## Effect of seven days of oleic and palmitic acid on human HepG2/C3A liver spheroids

HepG2/C3A liver cell spheroids, grown for 21 days in rotary bioreactors, were exposed to 65 µM oleic acid and 45 µM palmitic acid bound to albumin for seven days. They were compared with spheroids kept in standard medium for the same time. This models the early steatotic stage of non-alcoholic fatty liver disease.

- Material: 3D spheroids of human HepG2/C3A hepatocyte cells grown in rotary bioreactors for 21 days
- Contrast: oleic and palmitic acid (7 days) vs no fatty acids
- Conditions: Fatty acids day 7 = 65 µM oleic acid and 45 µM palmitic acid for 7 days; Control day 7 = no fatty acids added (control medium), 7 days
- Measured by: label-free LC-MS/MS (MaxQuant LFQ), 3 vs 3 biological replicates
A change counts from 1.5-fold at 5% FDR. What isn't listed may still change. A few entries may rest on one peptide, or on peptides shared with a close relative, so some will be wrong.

Of 4483 proteins tested, 6 were higher and none lower in “Fatty acids day 7” than in “Control day 7”.

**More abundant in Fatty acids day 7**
gene name,factor
HKDC1,3.7-fold
CDKN1B,3-fold
AKAP12,2.5-fold
RBM3,2.1-fold
TGFBR2,1.9-fold
TAT,1.9-fold

The proteins that rose include tyrosine aminotransferase, a liver enzyme of tyrosine breakdown that feeds gluconeogenesis and ketogenesis. Others are the TGF-beta receptor type 2, the scaffold AKAP12 and the cell-cycle inhibitor p27 (CDKN1B), which together point to TGF-beta signalling and slowed proliferation.